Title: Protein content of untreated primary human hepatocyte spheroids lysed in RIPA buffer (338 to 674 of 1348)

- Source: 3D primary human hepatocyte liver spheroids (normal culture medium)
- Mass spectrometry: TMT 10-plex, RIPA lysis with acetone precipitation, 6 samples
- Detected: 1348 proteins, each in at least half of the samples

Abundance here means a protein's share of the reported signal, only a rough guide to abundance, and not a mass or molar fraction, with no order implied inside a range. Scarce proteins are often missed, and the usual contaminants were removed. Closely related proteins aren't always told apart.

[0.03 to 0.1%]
symbol	protein_name
A1CF	APOBEC1 complementation factor
AADAC	Arylacetamide deacetylase
ACAT2	Acetyl-CoA acetyltransferase, cytosolic
ACLY	ATP-citrate synthase
ACO1	Cytoplasmic aconitate hydratase
ACOT13	Acyl-coenzyme A thioesterase 13
ACOT9	Acyl-coenzyme A thioesterase 9, mitochondrial
ACSM3	Acyl-coenzyme A synthetase ACSM3, mitochondrial
ACSS3	Acyl-CoA synthetase short-chain family member 3, mitochondrial
ACTN1	Alpha-actinin-1
ADH1C	Alcohol dehydrogenase 1C
ADH5	Alcohol dehydrogenase class-3
AFG3L2	Mitochondrial inner membrane m-AAA protease component AFG3L2
AGXT2	Alanine--glyoxylate aminotransferase 2, mitochondrial
AKR7A3	Aldo-keto reductase family 7 member A3
ALDH8A1	2-aminomuconic semialdehyde dehydrogenase
ANXA1	Annexin A1
AOX1	Aldehyde oxidase
APOA2	Apolipoprotein A-II
APOB	Apolipoprotein B-100
APOC2	Apolipoprotein C-II
APOC3	Apolipoprotein C-III
APOL2	Apolipoprotein L2
APRT	Adenine phosphoribosyltransferase
ARCN1	Coatomer subunit delta
ARF4	ADP-ribosylation factor 4
ARL6IP5	PRA1 family protein 3
ASGR1	Asialoglycoprotein receptor 1
ASL	Argininosuccinate lyase
ASPH	Aspartyl/asparaginyl beta-hydroxylase
ATAD3A	ATPase family AAA domain-containing protein 3A
ATP5F1D	ATP synthase F(1) complex subunit delta, mitochondrial
ATP5F1EP2	ATP synthase subunit epsilon-like protein, mitochondrial
ATP5IF1	ATPase inhibitor, mitochondrial
ATP5ME	ATP synthase F(0) complex subunit e, mitochondrial
BCKDHA	2-oxoisovalerate dehydrogenase subunit alpha, mitochondrial
C11orf54	Ester hydrolase C11orf54
C4A	Complement C4-A
C4B	Complement C4-B
CALM3	Calmodulin-3
CAP1	Adenylyl cyclase-associated protein 1
CBR4	3-oxoacyl-[acyl-carrier-protein] reductase
CCT5	T-complex protein 1 subunit epsilon
CD59	CD59 glycoprotein
CDC42	Cell division control protein 42 homolog
CHCHD3	MICOS complex subunit MIC19
CISD1	CDGSH iron-sulfur domain-containing protein 1
CMBL	Carboxymethylenebutenolidase homolog
CMPK1	UMP-CMP kinase
COPA	Coatomer subunit alpha
COPB2	Coatomer subunit beta'
COX5A	Cytochrome c oxidase subunit 5A, mitochondrial
COX7A2	Cytochrome c oxidase subunit 7A2, mitochondrial
CPNE3	Copine-3
CPT1A	Carnitine O-palmitoyltransferase 1, liver isoform
CPT2	Carnitine O-palmitoyltransferase 2, mitochondrial
CS	Citrate synthase, mitochondrial
CTNNA1	Catenin alpha-1
CTNNB1	Catenin beta-1
CTNND1	Catenin delta-1
CTSZ	Cathepsin Z
CYB5R1	NADH-cytochrome b5 reductase 1
CYB5R3	NADH-cytochrome b5 reductase 3
CYCS	Cytochrome c
CYP1A2	Cytochrome P450 1A2
CYP27A1	Sterol 26-hydroxylase, mitochondrial
CYP4F3	Cytochrome P450 4F3
DBI	Acyl-CoA-binding protein
DBT	Lipoamide acyltransferase component of branched-chain alpha-keto acid dehydrogenase complex, mitochondrial
DDT	D-dopachrome decarboxylase
DHCR24	Delta(24)-sterol reductase
DHCR7	7-dehydrocholesterol reductase
DHRS1	Dehydrogenase/reductase SDR family member 1
DHRS7	Dehydrogenase/reductase SDR family member 7
DLAT	Dihydrolipoyllysine-residue acetyltransferase component of pyruvate dehydrogenase complex, mitochondrial
DNAJC3	DnaJ homolog subfamily C member 3
DPP4	Dipeptidyl peptidase 4
DYNC1H1	Cytoplasmic dynein 1 heavy chain 1
ECI1	Enoyl-CoA delta isomerase 1, mitochondrial
EEF1B2	Elongation factor 1-beta
EIF4A1	Eukaryotic initiation factor 4A-I
EIF4G1	Eukaryotic translation initiation factor 4 gamma 1
EIF5A	Eukaryotic translation initiation factor 5A-1
ENTPD5	Nucleoside diphosphate phosphatase ENTPD5
ERLIN1	Erlin-1
ERP29	Endoplasmic reticulum resident protein 29
ESD	S-formylglutathione hydrolase
ESYT1	Extended synaptotagmin-1
FAH	Fumarylacetoacetase
FAHD2A	Oxaloacetate tautomerase FAHD2A, mitochondrial
FAM162A	Protein FAM162A
FBP1	Fructose-1,6-bisphosphatase 1
FBP2	Fructose-1,6-bisphosphatase isozyme 2
FDPS	Farnesyl pyrophosphate synthase
FLOT2	Flotillin-2
FMO5	Flavin-containing monooxygenase 5
GALK1	Galactokinase
GATD3B	Putative glutamine amidotransferase-like class 1 domain-containing protein 3B, mitochondrial
GCDH	Glutaryl-CoA dehydrogenase, mitochondrial
GNAI2	Guanine nucleotide-binding protein G(i) subunit alpha-2
GNB1	Guanine nucleotide-binding protein G(I)/G(S)/G(T) subunit beta-1
GOT1	Aspartate aminotransferase, cytoplasmic
GPI	Glucose-6-phosphate isomerase
GSR	Glutathione reductase, mitochondrial
GSTO1	Glutathione S-transferase omega-1
H3-3A	Histone H3.3
H3-4	Histone H3.1t
H6PD	GDH/6PGL endoplasmic bifunctional protein
HACL1	2-hydroxyacyl-CoA lyase 1
HDLBP	Vigilin
HGD	Homogentisate 1,2-dioxygenase
HIBADH	3-hydroxyisobutyrate dehydrogenase, mitochondrial
HKDC1	Hexokinase HKDC1
HMGB1	High mobility group protein B1
HNRNPA1	Heterogeneous nuclear ribonucleoprotein A1
HNRNPA2B1	Heterogeneous nuclear ribonucleoproteins A2/B1
HNRNPC	Heterogeneous nuclear ribonucleoproteins C1/C2
HNRNPH2	Heterogeneous nuclear ribonucleoprotein H2
HNRNPM	Heterogeneous nuclear ribonucleoprotein M
HSD17B12	Very-long-chain 3-oxoacyl-CoA reductase
HSD17B2	17-beta-hydroxysteroid dehydrogenase type 2
HSD17B6	17-beta-hydroxysteroid dehydrogenase type 6
IARS2	Isoleucine--tRNA ligase, mitochondrial
IDH3A	Isocitrate dehydrogenase [NAD] subunit alpha, mitochondrial
ILVBL	2-hydroxyacyl-CoA lyase 2
IVD	Isovaleryl-CoA dehydrogenase, mitochondrial
JUP	Junction plakoglobin
LACTB2	Endoribonuclease LACTB2
LAP3	Cytosol aminopeptidase
LASP1	LIM and SH3 domain protein 1
LDHD	Probable D-lactate dehydrogenase, mitochondrial
LETM1	Mitochondrial proton/calcium exchanger protein
LMAN2	Vesicular integral-membrane protein VIP36
LRP1	Prolow-density lipoprotein receptor-related protein 1
LRRC59	Leucine-rich repeat-containing protein 59
LSS	Lanosterol synthase
MCCC1	Methylcrotonoyl-CoA carboxylase subunit alpha, mitochondrial
MOGS	Mannosyl-oligosaccharide glucosidase
MPC1	Mitochondrial pyruvate carrier 1
MTCH2	Mitochondrial carrier homolog 2
MTHFS	5-formyltetrahydrofolate cyclo-ligase
MVP	Major vault protein
MYL12B	Myosin regulatory light chain 12B
NAMPT	Nicotinamide phosphoribosyltransferase
NDUFA4	Cytochrome c oxidase subunit NDUFA4
NDUFAB1	Acyl carrier protein, mitochondrial
NDUFS1	NADH-ubiquinone oxidoreductase 75 kDa subunit, mitochondrial
NDUFS7	NADH dehydrogenase [ubiquinone] iron-sulfur protein 7, mitochondrial
NIPSNAP1	Protein NipSnap homolog 1
NIT2	Omega-amidase NIT2
NONO	Non-POU domain-containing octamer-binding protein
PAH	Phenylalanine-4-hydroxylase
PAPSS2	Bifunctional 3'-phosphoadenosine 5'-phosphosulfate synthase 2
PARK7	Parkinson disease protein 7
PBLD	Phenazine biosynthesis-like domain-containing protein
PCCA	Propionyl-CoA carboxylase alpha chain, mitochondrial
PCCB	Propionyl-CoA carboxylase beta chain, mitochondrial
PCK1	Phosphoenolpyruvate carboxykinase, cytosolic [GTP]
PDHA1	Pyruvate dehydrogenase E1 component subunit alpha, somatic form, mitochondrial
PDHB	Pyruvate dehydrogenase E1 component subunit beta, mitochondrial
PDIA6	Protein disulfide-isomerase A6
PDLIM1	PDZ and LIM domain protein 1
PGAM1	Phosphoglycerate mutase 1
PGD	6-phosphogluconate dehydrogenase, decarboxylating
PGRMC2	Membrane-associated progesterone receptor component 2
PHGDH	D-3-phosphoglycerate dehydrogenase
PKM	Pyruvate kinase PKM
PMPCA	Mitochondrial-processing peptidase subunit alpha
PON1	Serum paraoxonase/arylesterase 1
PPA2	Inorganic pyrophosphatase 2, mitochondrial
PRDX4	Peroxiredoxin-4
PRDX5	Peroxiredoxin-5, mitochondrial
PRDX6	Peroxiredoxin-6
PRKAR2A	cAMP-dependent protein kinase type II-alpha regulatory subunit
PRKCSH	Glucosidase 2 subunit beta
PSMA6	Proteasome subunit alpha type-6
PSMD1	26S proteasome non-ATPase regulatory subunit 1
PSMD13	26S proteasome non-ATPase regulatory subunit 13
PSMD3	26S proteasome non-ATPase regulatory subunit 3
PSME1	Proteasome activator complex subunit 1
PTBP1	Polypyrimidine tract-binding protein 1
PYGL	Glycogen phosphorylase, liver form
RAB10	Ras-related protein Rab-10
RAB14	Ras-related protein Rab-14
RAB2A	Ras-related protein Rab-2A
RAB5C	Ras-related protein Rab-5C
RAC1	Ras-related C3 botulinum toxin substrate 1
RACK1	Small ribosomal subunit protein RACK1
RAD23B	UV excision repair protein RAD23 homolog B
RAN	GTP-binding nuclear protein Ran
RAP1B	Ras-related protein Rap-1b
RBP4	Retinol-binding protein 4
REEP5	Receptor expression-enhancing protein 5
RPL10A	Large ribosomal subunit protein uL1
RPL11	Large ribosomal subunit protein uL5
RPL12	Large ribosomal subunit protein uL11
RPL13	Large ribosomal subunit protein eL13
RPL14	Large ribosomal subunit protein eL14
RPL17	Large ribosomal subunit protein uL22
RPL18	Large ribosomal subunit protein eL18
RPL18A	Large ribosomal subunit protein eL20
RPL21	Large ribosomal subunit protein eL21
RPL22	Large ribosomal subunit protein eL22
RPL23	Large ribosomal subunit protein uL14
RPL23A	Large ribosomal subunit protein uL23
RPL24	Large ribosomal subunit protein eL24
RPL32	Large ribosomal subunit protein eL32
RPL35A	Large ribosomal subunit protein eL33
RPL4	Large ribosomal subunit protein uL4
RPL5	Large ribosomal subunit protein uL18
RPL6	Large ribosomal subunit protein eL6
RPL7	Large ribosomal subunit protein uL30
RPL8	Large ribosomal subunit protein uL2
RPL9	Large ribosomal subunit protein uL6
RPLP0	Large ribosomal subunit protein uL10
RPS10	Small ribosomal subunit protein eS10
RPS12	Small ribosomal subunit protein eS12
RPS13	Small ribosomal subunit protein uS15
RPS15A	Small ribosomal subunit protein uS8
RPS18	Small ribosomal subunit protein uS13
RPS23	Small ribosomal subunit protein uS12
RPS25	Small ribosomal subunit protein eS25
RPS27A	Ubiquitin-ribosomal protein eS31 fusion protein
RPS5	Small ribosomal subunit protein uS7
RPS6	Small ribosomal subunit protein eS6
RPS8	Small ribosomal subunit protein eS8
RPSA	Small ribosomal subunit protein uS2
S100A10	Protein S100-A10
S100A6	Protein S100-A6
SAA4	Serum amyloid A-4 protein
SDHB	Succinate dehydrogenase [ubiquinone] iron-sulfur subunit, mitochondrial
SEC22B	Vesicle-trafficking protein SEC22b
SEC31A	Protein transport protein Sec31A
SEC61A1	Protein transport protein Sec61 subunit alpha isoform 1
SELENBP1	Methanethiol oxidase
SFPQ	Splicing factor, proline- and glutamine-rich
SHMT1	Serine hydroxymethyltransferase, cytosolic
SLC25A1	Tricarboxylate transport protein, mitochondrial
SLC25A4	ADP/ATP translocase 1
SORD	Sorbitol dehydrogenase
SPCS2	Signal peptidase complex subunit 2
SPR	Sepiapterin reductase
SPRYD4	SPRY domain-containing protein 4
SSR1	Translocon-associated protein subunit alpha
SSR4	Translocon-associated protein subunit delta
ST6GAL1	Beta-galactoside alpha-2,6-sialyltransferase 1
STBD1	Starch-binding domain-containing protein 1
SUCLA2	Succinate--CoA ligase [ADP-forming] subunit beta, mitochondrial
SULT1A1	Sulfotransferase 1A1
SULT2A1	Sulfotransferase 2A1
SYNCRIP	Heterogeneous nuclear ribonucleoprotein Q
TAGLN2	Transgelin-2
TALDO1	Transaldolase
TECR	Very-long-chain enoyl-CoA reductase
TFG	Protein TFG
TKFC	Triokinase/FMN cyclase
TMCO1	Calcium load-activated calcium channel
TMED10	Transmembrane emp24 domain-containing protein 10
TMED2	Transmembrane emp24 domain-containing protein 2
TMED9	Transmembrane emp24 domain-containing protein 9
TMEM33	Transmembrane protein 33
TPM3	Tropomyosin alpha-3 chain
TPM4	Tropomyosin alpha-4 chain
TRAP1	Heat shock protein 75 kDa, mitochondrial
TUBA1B	Tubulin alpha-1B chain
TUBB2A	Tubulin beta-2A chain
TXNDC5	Thioredoxin domain-containing protein 5
UBA52	Ubiquitin-ribosomal protein eL40 fusion protein
UGGT1	UDP-glucose:glycoprotein glucosyltransferase 1
UGT1A1	UDP-glucuronosyltransferase 1A1
UGT2B10	UDP-glucuronosyltransferase 2B10
UQCRB	Cytochrome b-c1 complex subunit 7
UQCRFS1	Cytochrome b-c1 complex subunit Rieske, mitochondrial
UQCRH	Cytochrome b-c1 complex subunit 6, mitochondrial
UQCRQ	Cytochrome b-c1 complex subunit 8
VAPA	Vesicle-associated membrane protein-associated protein A
VAPB	Vesicle-associated membrane protein-associated protein B/C
VARS1	Valine--tRNA ligase
VCL	Vinculin
VIL1	Villin-1
WDR1	WD repeat-containing protein 1
XRCC5	X-ray repair cross-complementing protein 5
XRCC6	X-ray repair cross-complementing protein 6
YARS1	Tyrosine--tRNA ligase, cytoplasmic
YWHAE	14-3-3 protein epsilon
YWHAG	14-3-3 protein gamma

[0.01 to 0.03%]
gene_name	protein_name
ABHD14B	Putative protein-lysine deacylase ABHD14B
ACSL3	Fatty acid CoA ligase Acsl3
ACTA1	Actin, alpha skeletal muscle
AP2B1	AP-2 complex subunit beta
CAPZB	F-actin-capping protein subunit beta
CISD3	CDGSH iron-sulfur domain-containing protein 3, mitochondrial
CNDP2	Cytosolic non-specific dipeptidase
COPB1	Coatomer subunit beta
COQ9	Ubiquinone biosynthesis protein COQ9, mitochondrial
COX7C	Cytochrome c oxidase subunit 7C, mitochondrial
CYC1	Cytochrome c1, heme protein, mitochondrial
CYP2A6	Cytochrome P450 2A6
CYP2D7	Cytochrome P450 2D7
CYP51A1	Lanosterol 14-alpha demethylase
DARS1	Aspartate--tRNA ligase, cytoplasmic
EPHX2	Bifunctional epoxide hydrolase 2
ERO1A	ERO1-like protein alpha
ETHE1	Persulfide dioxygenase ETHE1, mitochondrial
FECH	Ferrochelatase, mitochondrial
GALNT2	Polypeptide N-acetylgalactosaminyltransferase 2
GFM1	Elongation factor G, mitochondrial
GRPEL1	GrpE protein homolog 1, mitochondrial
HINT2	Adenosine 5'-monophosphoramidase HINT2
HM13	Signal peptide peptidase
HSD17B8	(3R)-3-hydroxyacyl-CoA dehydrogenase
LACTB	Serine beta-lactamase-like protein LACTB, mitochondrial
MANF	Mesencephalic astrocyte-derived neurotrophic factor
MATR3	Matrin-3
MT-ATP8	ATP synthase F(0) complex subunit 8
MT-CO2	Cytochrome c oxidase subunit 2
MYO1C	Unconventional myosin-Ic
NDUFB10	NADH dehydrogenase [ubiquinone] 1 beta subcomplex subunit 10
NOMO2	BOS complex subunit NOMO2
PGM3	Phosphoacetylglucosamine mutase
PRKDC	DNA-dependent protein kinase catalytic subunit
PSMA1	Proteasome subunit alpha type-1
PTMS	Parathymosin
RAB18	Ras-related protein Rab-18
RHOC	Rho-related GTP-binding protein RhoC
RPL27	Large ribosomal subunit protein eL27
RPL30	Large ribosomal subunit protein eL30
RPS19	Small ribosomal subunit protein eS19
SAR1B	Small COPII coat GTPase SAR1B
SCARB1	Scavenger receptor class B member 1
SEC23A	Protein transport protein Sec23A
SEC24C	Protein transport protein Sec24C
SLC37A4	Glucose-6-phosphate exchanger SLC37A4
STOML2	Stomatin-like protein 2, mitochondrial
TMED7	Transmembrane emp24 domain-containing protein 7
TMEM109	Voltage-gated monoatomic cation channel TMEM109
USO1	General vesicular transport factor p115